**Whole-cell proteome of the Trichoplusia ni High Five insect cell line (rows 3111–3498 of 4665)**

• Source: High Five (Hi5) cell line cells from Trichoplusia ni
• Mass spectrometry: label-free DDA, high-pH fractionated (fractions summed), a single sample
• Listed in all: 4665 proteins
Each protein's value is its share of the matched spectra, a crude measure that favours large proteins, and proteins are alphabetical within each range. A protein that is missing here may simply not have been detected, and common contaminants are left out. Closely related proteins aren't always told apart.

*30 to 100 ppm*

| gene | protein |
| --- | --- |
| Abcc4 | ATP-binding cassette sub-family C member 4 |
| FDL | Beta-hexosaminidase |
| LOC113491641 | Protein-lysine N-methyltransferase SMYD4 |
| LOC113491670 | Partner of xrn-2 protein 1-like |
| LOC113491729 | Uncharacterized protein LOC113491729 |
| LOC113491750 | Caspase-8-like |
| LOC113491753 | Ribonuclease P/MRP protein subunit POP5 |
| LOC113491782 | RNA polymerase I-specific transcription initiation factor RRN3 isoform X1 |
| LOC113491860 | Zinc finger protein 420-like isoform X1 |
| LOC113491870 | DNA topoisomerase |
| LOC113491892 | CDP-diacylglycerol--glycerol-3-phosphate 3-phosphatidyltransferase |
| LOC113491984 | Meiosis regulator and mRNA stability factor 1 |
| LOC113492016 | Protein asunder |
| LOC113492027 | Transmembrane protein 70 homolog, mitochondrial |
| LOC113492093 | cGMP-dependent protein kinase |
| LOC113492120 | INO80 complex subunit C |
| LOC113492167 | WD repeat domain phosphoinositide-interacting protein 3 |
| LOC113492206 | Rho GDP-dissociation inhibitor 3 |
| LOC113492252 | H/ACA ribonucleoprotein complex non-core subunit NAF1 |
| LOC113492330 | ATP synthase F(0) complex subunit e, mitochondrial |
| LOC113492378 | Uncharacterized protein LOC113492378 |
| LOC113492457 | Nephrin-like |
| LOC113492489 | Phosphofurin acidic cluster sorting protein 1 isoform X1 |
| LOC113492616 | Uncharacterized protein LOC113492616 isoform X1 |
| LOC113492617 | FK506-binding protein 5-like |
| LOC113492619 | Sentrin-specific protease 8 isoform X1 |
| LOC113492695 | DNA replication complex GINS protein SLD5 |
| LOC113492707 | Methylcrotonoyl-CoA carboxylase subunit alpha, mitochondrial |
| LOC113492716 | Ras-like GTP-binding protein RhoL |
| LOC113492725 | Mediator of RNA polymerase II transcription subunit 14 |
| LOC113492741 | glutamine--fructose-6-phosphate transaminase (isomerizing) |
| LOC113492773 | Uncharacterized protein LOC113492773 isoform X1 |
| LOC113492795 | Carboxylic ester hydrolase |
| LOC113492916 | Peptidyl-prolyl cis-trans isomerase E |
| LOC113492931 | Clavesin-2-like |
| LOC113493014 | Iron-sulfur cluster assembly 2 homolog, mitochondrial |
| LOC113493017 | Zinc finger protein 254-like |
| LOC113493050 | PAX3- and PAX7-binding protein 1-like |
| LOC113493128 | Tyrosine-protein phosphatase non-receptor type 23-like |
| LOC113493206 | Cell division cycle protein 23 homolog |
| LOC113493219 | Alpha-tocopherol transfer protein-like |
| LOC113493236 | Ultraviolet-B receptor UVR8 |
| LOC113493286 | Proteasome subunit beta |
| LOC113493307 | General transcription factor IIF subunit 2 |
| LOC113493339 | Platelet-activating factor acetylhydrolase IB subunit beta homolog |
| LOC113493419 | Xylulose kinase |
| LOC113493427 | AP complex subunit sigma |
| LOC113493432 | eIF-4F 25 kDa subunit |
| LOC113493535 | Neuronal membrane glycoprotein M6-a |
| LOC113493606 | PAX-interacting protein 1 |
| LOC113493672 | N-glycosylase/DNA lyase |
| LOC113493684 | Dual specificity protein phosphatase MPK-4-like |
| LOC113493771 | Uncharacterized protein LOC113493771 |
| LOC113493782 | Vacuolar protein sorting-associated protein 33B |
| LOC113493896 | Uncharacterized protein LOC113493896 |
| LOC113493940 | Uncharacterized protein LOC113493940 isoform X1 |
| LOC113493967 | RING finger and SPRY domain-containing protein 1-like |
| LOC113494096 | Guanine nucleotide exchange factor MSS4 homolog |
| LOC113494136 | PiggyBac transposable element-derived protein 4-like isoform X1 |
| LOC113494203 | Focal adhesion kinase 1 isoform X1 |
| LOC113494258 | CCAAT/enhancer-binding protein gamma-like |
| LOC113494285 | Nuclear transcription factor Y subunit gamma |
| LOC113494296 | Thyroid transcription factor 1-associated protein 26 homolog |
| LOC113494366 | Protein LTV1 homolog |
| LOC113494403 | SOSS complex subunit B homolog |
| LOC113494421 | Syntaxin-16 |
| LOC113494439 | von Hippel-Lindau disease tumor suppressor-like |
| LOC113494465 | 39S ribosomal protein L39, mitochondrial isoform X1 |
| LOC113494474 | Probable Ras GTPase-activating protein isoform X1 |
| LOC113494491 | Transmembrane protein 134 |
| LOC113494515 | protein-histidine N-methyltransferase |
| LOC113494530 | Uncharacterized protein LOC113494530 |
| LOC113494590 | uridine/cytidine kinase |
| LOC113494602 | Uncharacterized protein LOC113494602 |
| LOC113494605 | Uncharacterized protein LOC113494605 |
| LOC113494613 | Sulfiredoxin |
| LOC113494615 | Histone-lysine N-methyltransferase EHMT1 isoform X1 |
| LOC113494688 | Fucosyltransferase |
| LOC113494691 | GPI ethanolamine phosphate transferase 2 isoform X1 |
| LOC113494699 | General transcription factor IIH subunit 3 |
| LOC113494708 | Large ribosomal subunit protein bL35m |
| LOC113494728 | disintegrin and metalloproteinase domain-containing protein 12 |
| LOC113494781 | Attractin isoform X1 |
| LOC113494831 | 3-hydroxyisobutyrate dehydrogenase |
| LOC113494979 | Mushroom body large-type Kenyon cell-specific protein 1 isoform X1 |
| LOC113495073 | LMBR1 domain-containing protein 2 homolog isoform X1 |
| LOC113495134 | Eukaryotic translation elongation factor 1 epsilon-1 |
| LOC113495148 | Methionine--tRNA ligase, mitochondrial |
| LOC113495176 | Golgi-associated PDZ and coiled-coil motif-containing protein-like |
| LOC113495349 | Histone H2A |
| LOC113495385 | P3 protein-like isoform X1 |
| LOC113495402 | Translocator protein isoform X1 |
| LOC113495410 | CREB-regulated transcription coactivator 2-like isoform X1 |
| LOC113495446 | Exosome complex component CSL4 |
| LOC113495462 | Phosphodiesterase |
| LOC113495474 | BRISC and BRCA1-A complex member 2 |
| LOC113495544 | CWF19-like protein 2 homolog |
| LOC113495547 | Small ribosomal subunit protein uS2m |
| LOC113495551 | WD repeat-containing protein 79 |
| LOC113495557 | GDNF-inducible zinc finger protein 1-like |
| LOC113495565 | Uncharacterized protein LOC113495565 isoform X1 |
| LOC113495588 | 2-methoxy-6-polyprenyl-1,4-benzoquinol methylase, mitochondrial |
| LOC113495653 | Protein FAM177A1 |
| LOC113495713 | Galactosylgalactosylxylosylprotein 3-beta-glucuronosyltransferase |
| LOC113495724 | Nostrin isoform X1 |
| LOC113495748 | FIT family protein CG10671 |
| LOC113495820 | Luciferin 4-monooxygenase |
| LOC113495912 | tRNA (32-2'-O)-methyltransferase regulator THADA |
| LOC113495975 | Microtubule-associated protein futsch-like isoform X1 |
| LOC113496029 | Epidermal growth factor receptor kinase substrate 8-like protein 1 isoform X1 |
| LOC113496032 | Na(+)/H(+) exchange regulatory cofactor NHE-RF1-like |
| LOC113496202 | ATP-binding cassette sub-family B member 10, mitochondrial |
| LOC113496315 | Cytoplasmic tRNA 2-thiolation protein 2 |
| LOC113496415 | Survival of motor neuron-related-splicing factor 30 |
| LOC113496423 | Angiotensin-converting enzyme |
| LOC113496444 | Acyl-coenzyme A oxidase |
| LOC113496546 | RNA helicase |
| LOC113496652 | Angiotensin-converting enzyme-like isoform X1 |
| LOC113496685 | Glomulin-like isoform X1 |
| LOC113496707 | peptidyl-tRNA hydrolase |
| LOC113496737 | Heterogeneous nuclear ribonucleoprotein R |
| LOC113496817 | Sodium/hydrogen exchanger |
| LOC113496818 | Uncharacterized protein C7orf50 homolog |
| LOC113496834 | Pentatricopeptide repeat-containing protein 1, mitochondrial |
| LOC113496851 | Uncharacterized protein LOC113496851 |
| LOC113496852 | Mismatch repair endonuclease PMS2 |
| LOC113496862 | Glutamate-rich WD repeat-containing protein 1 |
| LOC113496961 | Solute carrier family 25 member 40-like isoform X1 |
| LOC113496989 | Uncharacterized protein LOC113496989 |
| LOC113497015 | GPI transamidase component PIG-T |
| LOC113497025 | Zinc finger protein on ecdysone puffs-like isoform X1 |
| LOC113497199 | Aldehyde dehydrogenase X, mitochondrial-like isoform X1 |
| LOC113497205 | Blastoderm-specific protein 25D-like |
| LOC113497246 | Trichohyalin |
| LOC113497303 | Inactive pancreatic lipase-related protein 1-like isoform X1 |
| LOC113497306 | WW domain-containing oxidoreductase |
| LOC113497367 | DDB1- and CUL4-associated factor 13 |
| LOC113497425 | Uncharacterized protein CG5902 |
| LOC113497608 | DNA methyltransferase 1-associated protein 1 |
| LOC113497665 | N(6)-adenosine-methyltransferase non-catalytic subunit METTL14 |
| LOC113497766 | Integrin-linked protein kinase |
| LOC113497774 | Leucine-rich repeat-containing protein 40-like isoform X1 |
| LOC113497809 | Trafficking protein particle complex subunit |
| LOC113497825 | Disks large homolog 5 |
| LOC113497932 | Adapter molecule Crk isoform X1 |
| LOC113497946 | Hermansky-Pudlak syndrome 1 protein homolog isoform X1 |
| LOC113497958 | Ribonuclease |
| LOC113498019 | Sodium- and chloride-dependent glycine transporter 1 |
| LOC113498026 | 1-phosphatidylinositol 3-phosphate 5-kinase-like isoform X1 |
| LOC113498034 | tRNA-t(6)A37 methylthiotransferase |
| LOC113498102 | Protein lethal(2)essential for life-like |
| LOC113498225 | 1-phosphatidylinositol 3-phosphate 5-kinase |
| LOC113498246 | Uncharacterized protein LOC113498246 |
| LOC113498336 | Uncharacterized protein LOC113498336 |
| LOC113498341 | 3-dehydrosphinganine reductase |
| LOC113498348 | Nucleolar protein 16 |
| LOC113498358 | Membrane-associated guanylate kinase, WW and PDZ domain-containing protein 1-like isoform X1 |
| LOC113498389 | tryptophan--tRNA ligase |
| LOC113498492 | hypoxia-inducible factor-proline dioxygenase |
| LOC113498541 | Translocation protein SEC62 |
| LOC113498588 | Lysosomal-associated transmembrane protein 4A isoform X1 |
| LOC113498605 | Wee1-like protein kinase |
| LOC113498617 | Exocyst complex component 5 |
| LOC113498658 | Vacuolar fusion protein CCZ1 homolog isoform X1 |
| LOC113498679 | Small integral membrane protein 12-A |
| LOC113498704 | Acidic fibroblast growth factor intracellular-binding protein |
| LOC113498754 | Protein UXT homolog |
| LOC113498783 | Replication initiator 1-like |
| LOC113498786 | ubiquitinyl hydrolase 1 |
| LOC113498816 | Putative inorganic phosphate cotransporter |
| LOC113498818 | SUZ RNA-binding domain-containing |
| LOC113498983 | Esterase FE4-like |
| LOC113498993 | Uncharacterized protein LOC113498993 |
| LOC113499007 | Uncharacterized protein LOC113499007 |
| LOC113499035 | Biogenesis of lysosome-related organelles complex 1 subunit 1 |
| LOC113499069 | Ankyrin repeat domain-containing protein 13D |
| LOC113499200 | protein kinase C |
| LOC113499218 | Uncharacterized protein LOC113499218 |
| LOC113499312 | Nuclear pore glycoprotein p62-like isoform X1 |
| LOC113499518 | pseudouridine 5'-phosphatase |
| LOC113499527 | Alpha-1,3/1,6-mannosyltransferase ALG2 |
| LOC113499562 | SWI/SNF complex subunit SMARCC2 |
| LOC113499609 | Arfaptin-2 |
| LOC113499674 | Beta-1,4-N-acetylgalactosaminyltransferase |
| LOC113499717 | Coiled-coil domain-containing protein R3HCC1L isoform X1 |
| LOC113499735 | Protein GPR107 |
| LOC113499805 | protein-serine/threonine phosphatase |
| LOC113499829 | Stromal interaction molecule homolog isoform X1 |
| LOC113499873 | Pre-mRNA-splicing factor SLU7 |
| LOC113499931 | DALR anticodon-binding domain-containing protein 3 |
| LOC113499943 | RING-type E3 ubiquitin transferase |
| LOC113499968 | NFATC2-interacting protein-like |
| LOC113499974 | Uncharacterized protein LOC113499974 |
| LOC113499981 | Vacuolar protein sorting-associated protein 53 homolog |
| LOC113500056 | Vang-like protein |
| LOC113500062 | NADH dehydrogenase [ubiquinone] 1 beta subcomplex subunit 4 |
| LOC113500157 | E3 ubiquitin-protein ligase RNF113A |
| LOC113500182 | Bifunctional UDP-N-acetylglucosamine transferase and deubiquitinase ALG13 |
| LOC113500184 | N(G),N(G)-dimethylarginine dimethylaminohydrolase 1 |
| LOC113500222 | MIT domain-containing protein 1-like |
| LOC113500327 | Glucosamine-6-phosphate isomerase |
| LOC113500355 | Ecto-NOX disulfide-thiol exchanger 2-like |
| LOC113500362 | Uncharacterized protein F09G8.5 isoform X1 |
| LOC113500562 | Large ribosomal subunit protein bL32m |
| LOC113500578 | DNA 5'-3' helicase |
| LOC113500639 | Uncharacterized protein LOC113500639 |
| LOC113500668 | Zinc finger protein 830 |
| LOC113500682 | DNA excision repair protein ERCC-1 |
| LOC113500728 | Uncharacterized protein LOC113500728 isoform X1 |
| LOC113500858 | Formin-like protein 14 |
| LOC113500869 | Uncharacterized protein LOC113500869 isoform X1 |
| LOC113500945 | Cytochrome b5 |
| LOC113500953 | non-specific serine/threonine protein kinase |
| LOC113500995 | Glycerophosphocholine phosphodiesterase GPCPD1-like isoform X1 |
| LOC113501000 | MAGUK p55 subfamily member 6 isoform X1 |
| LOC113501013 | M-phase phosphoprotein 6 |
| LOC113501022 | Coiled-coil domain-containing protein 25 |
| LOC113501027 | Receptor-interacting serine/threonine-protein kinase 4 |
| LOC113501072 | DENN domain-containing protein 1A-like isoform X1 |
| LOC113501212 | PITH domain-containing protein GA19395 |
| LOC113501236 | Golgin subfamily A member 1 isoform X1 |
| LOC113501280 | Tubulin polymerization-promoting protein homolog |
| LOC113501333 | Uncharacterized protein LOC113501333 |
| LOC113501373 | Laminin subunit alpha-1-like |
| LOC113501405 | SNF-related serine/threonine-protein kinase |
| LOC113501502 | Ankyrin repeat domain-containing protein 39 |
| LOC113501503 | Uncharacterized protein LOC113501503 |
| LOC113501518 | Dedicator of cytokinesis protein 9 isoform X2 |
| LOC113501569 | UPF0184 protein AAEL002161 |
| LOC113501643 | SERF-like protein |
| LOC113501701 | Target of rapamycin complex subunit lst8 |
| LOC113501727 | RCC1-like G exchanging factor-like protein |
| LOC113501764 | RNA helicase |
| LOC113501882 | Protein immune deficiency |
| LOC113501991 | Complement component 1 Q subcomponent-binding protein, mitochondrial isoform X1 |
| LOC113502016 | Pyroglutamyl-peptidase 1-like |
| LOC113502031 | Pyroglutamyl-peptidase 1-like |
| LOC113502044 | histone deacetylase |
| LOC113502128 | CSC1-like protein 2 |
| LOC113502156 | 5-demethoxyubiquinone hydroxylase, mitochondrial |
| LOC113502199 | CCR4-NOT transcription complex subunit 11 |
| LOC113502205 | 28S ribosomal protein S28, mitochondrial |
| LOC113502210 | Protein flightless-1 |
| LOC113502211 | Mitochondrial import receptor subunit TOM22 homolog |
| LOC113502217 | Acyl-CoA-binding domain-containing protein 6 |
| LOC113502256 | Cystinosin homolog isoform X1 |
| LOC113502261 | Probable protein BRICK1-B |
| LOC113502292 | Mitotic spindle assembly checkpoint protein MAD2A |
| LOC113502318 | Calcium uniporter protein |
| LOC113502322 | WASH complex subunit 2 isoform X1 |
| LOC113502388 | Uracil phosphoribosyltransferase homolog |
| LOC113502402 | JmjC domain-containing protein 5 |
| LOC113502437 | Uncharacterized protein LOC113502437 |
| LOC113502481 | Ras-related protein Rab-3 |
| LOC113502488 | THUMP domain-containing protein 1 homolog |
| LOC113502491 | calcium/calmodulin-dependent protein kinase |
| LOC113502512 | tRNA pseudouridine(38/39) synthase |
| LOC113502722 | Formylglycine-generating enzyme |
| LOC113502799 | Moesin/ezrin/radixin homolog 1 |
| LOC113502815 | Clavesin-1-like |
| LOC113502819 | Uncharacterized protein LOC113502819 |
| LOC113502835 | Vacuolar protein sorting-associated protein 33A |
| LOC113502837 | Protein fem-1 homolog B |
| LOC113502852 | Septin |
| LOC113502889 | Uncharacterized protein LOC113502889 isoform X1 |
| LOC113502957 | 18S rRNA (guanine-N(7))-methyltransferase |
| LOC113502961 | Neurobeachin isoform X1 |
| LOC113502969 | Cell cycle control protein 50A-like |
| LOC113502979 | LanC-like protein 3 homolog |
| LOC113502981 | Cytochrome b-c1 complex subunit 6 |
| LOC113503040 | Biogenesis of lysosome-related organelles complex 1 subunit 7 |
| LOC113503139 | Bromodomain-containing protein 1 |
| LOC113503174 | NAD-dependent protein deacylase |
| LOC113503225 | Vanin-like protein 2 isoform X1 |
| LOC113503309 | G-patch domain and KOW motifs-containing protein |
| LOC113503312 | Glutathione S-transferase 1-like |
| LOC113503329 | BAG family molecular chaperone regulator 2 |
| LOC113503342 | Uncharacterized protein LOC113503342 |
| LOC113503371 | Solute carrier family 25 member 46-like |
| LOC113503406 | Uncharacterized protein LOC113503406 isoform X1 |
| LOC113503481 | tRNA-uridine aminocarboxypropyltransferase |
| LOC113503575 | protein acetyllysine N-acetyltransferase |
| LOC113503658 | Uncharacterized protein LOC113503658 |
| LOC113503682 | Transcriptional repressor CTCFL-like |
| LOC113503693 | Signal recognition particle receptor subunit alpha homolog |
| LOC113503799 | ADP-ribosylation factor GTPase-activating protein 1-like |
| LOC113503883 | Uncharacterized protein LOC113503883 |
| LOC113503904 | PEST proteolytic signal-containing nuclear protein |
| LOC113503955 | histone acetyltransferase |
| LOC113503983 | mitogen-activated protein kinase kinase kinase |
| LOC113504105 | Spliceosome-associated protein CWC27 homolog |
| LOC113504132 | Protein bric-a-brac 1-like isoform X1 |
| LOC113504141 | Uncharacterized protein LOC113504141 |
| LOC113504187 | Uncharacterized protein LOC113504187 |
| LOC113504278 | KAT8 regulatory NSL complex subunit 2 |
| LOC113504430 | Ribonuclease P protein subunit p25-like protein |
| LOC113504461 | ATP-binding cassette sub-family C member Sur |
| LOC113504475 | Alpha-ketoglutarate-dependent dioxygenase alkB homolog 4 |
| LOC113504520 | RNA helicase |
| LOC113504563 | Putative alpha-L-fucosidase |
| LOC113504587 | APOPT family protein CG14806, mitochondrial |
| LOC113504615 | Glycosyltransferase 25 family member |
| LOC113504625 | Corepressor interacting with RBPJ 1 |
| LOC113504658 | Syntenin-1-like |
| LOC113504659 | BMP-binding endothelial regulator protein |
| LOC113504710 | Tubulin--tyrosine ligase-like protein 5 |
| LOC113504713 | Rap guanine nucleotide exchange factor 2 |
| LOC113504742 | Serine racemase |
| LOC113504760 | DNA-directed RNA polymerase III subunit RPC6 |
| LOC113504766 | Protein farnesyltransferase subunit beta |
| LOC113504829 | Protein YIF1 |
| LOC113504832 | Transcription initiation factor TFIID subunit 7-like |
| LOC113504843 | Zinc finger protein-like 1 homolog |
| LOC113504853 | Mediator of RNA polymerase II transcription subunit 6 |
| LOC113504920 | Uncharacterized protein LOC113504920 |
| LOC113504955 | Exosome complex component RRP46 |
| LOC113505028 | Protein hairless |
| LOC113505048 | Tyrosine-protein kinase-like otk |
| LOC113505077 | Hydroxymethylglutaryl-CoA synthase |
| LOC113505104 | Poly(A) polymerase |
| LOC113505124 | Lactoylglutathione lyase |
| LOC113505189 | receptor protein serine/threonine kinase |
| LOC113505291 | NADH dehydrogenase [ubiquinone] iron-sulfur protein 3, mitochondrial |
| LOC113505325 | Uncharacterized protein LOC113505325 |
| LOC113505419 | RNA 3'-terminal phosphate cyclase |
| LOC113505433 | E3 ubiquitin-protein ligase COP1-like |
| LOC113505479 | Protein brunelleschi |
| LOC113505513 | Monoacylglycerol lipase ABHD12-like isoform X2 |
| LOC113505539 | Uncharacterized protein LOC113505539 |
| LOC113505567 | Delta(3,5)-Delta(2,4)-dienoyl-CoA isomerase, mitochondrial |
| LOC113505569 | peptidylprolyl isomerase |
| LOC113505659 | Multiple inositol polyphosphate phosphatase 1 |
| LOC113505782 | Double-strand-break repair protein rad21 homolog isoform X1 |
| LOC113505795 | Alpha-ketoglutarate-dependent dioxygenase alkB homolog 6 |
| LOC113505808 | Coenzyme Q-binding protein COQ10 homolog B, mitochondrial |
| LOC113505809 | Uncharacterized protein LOC113505809 |
| LOC113505812 | Spondin-2 isoform X1 |
| LOC113505917 | Uncharacterized protein LOC113505917 |
| LOC113506136 | A-kinase anchor protein 10, mitochondrial |
| LOC113506254 | MD-2-related lipid-recognition protein-like |
| LOC113506270 | U4/U6 small nuclear ribonucleoprotein Prp3-like |
| LOC113506437 | Integrator complex subunit 10 |
| LOC113506488 | Palmitoyltransferase |
| LOC113506558 | Phosphomevalonate kinase |
| LOC113506573 | Uncharacterized protein LOC113506573 |
| LOC113506588 | BolA-like protein 3 |
| LOC113506645 | Zinc finger matrin-type protein CG9776-like |
| LOC113506731 | Abscission/NoCut checkpoint regulator |
| LOC113506778 | Uncharacterized protein LOC113506778 isoform X1 |
| LOC113506908 | Uncharacterized protein LOC113506908 |
| LOC113506955 | O-acyltransferase |
| LOC113506958 | RNA methyltransferase |
| LOC113506959 | Uncharacterized protein LOC113506959 |
| LOC113506970 | TOX high mobility group box family member 3-like isoform X1 |
| LOC113507212 | E3 ubiquitin-protein transferase MAEA |
| LOC113507302 | Phospholipid-transporting ATPase |
| LOC113507308 | Lipoyl synthase, mitochondrial |
| LOC113507314 | Protein MAK16 homolog |
| LOC113507403 | Transmembrane protein 209 |
| LOC113507438 | Uncharacterized protein LOC113507438 |
| LOC113507481 | Cytochrome P450 CYP12A2-like |
| LOC113507534 | Spherulin-2A-like |
| LOC113507571 | TBC domain-containing protein kinase-like protein |
| LOC113507671 | Uncharacterized protein LOC113507671 |
| LOC113507685 | ATP-dependent RNA helicase SUV3 homolog, mitochondrial |
| LOC113507739 | Large ribosomal subunit protein bL27m |
| LOC113507792 | phospholipase A2 |
| LOC113507850 | Uncharacterized protein LOC113507850 |
| LOC113507851 | Metallo-beta-lactamase domain-containing protein 1 |
| LOC113507880 | palmitoyl-protein hydrolase |
| LOC113508029 | Uncharacterized protein LOC113508029 |
| LOC113508088 | Vacuolar protein sorting-associated protein 41 homolog |
| LOC113508104 | Methylated-DNA--protein-cysteine methyltransferase |
| LOC113508235 | Neurotactin |
| LOC113508381 | Anaphase-promoting complex subunit 10 |
| LOC113508388 | Uncharacterized protein LOC113508388 |
| LOC113508391 | Pericentriolar material 1 protein C-terminal domain-containing protein |
| LOC113508399 | Ribosomal RNA-processing protein 43 |
| LOC113508413 | Tyrosine-protein kinase |
| LOC113508422 | DENN domain-containing protein 5B |
| LOC113508431 | Gamma-tubulin complex component |
| LOC113508541 | POC1 centriolar protein homolog A-like |
| LOC113508785 | YEATS domain-containing protein 4 |
| LOC113508965 | Uncharacterized protein LOC113508965 isoform X1 |
| LOC113508998 | Uncharacterized protein LOC113508998 |
| LOC113509053 | Solute carrier family 25 member 44 isoform X1 |
| LOC113509064 | Uncharacterized protein LOC113509064 |
| P50718 | Lysozyme |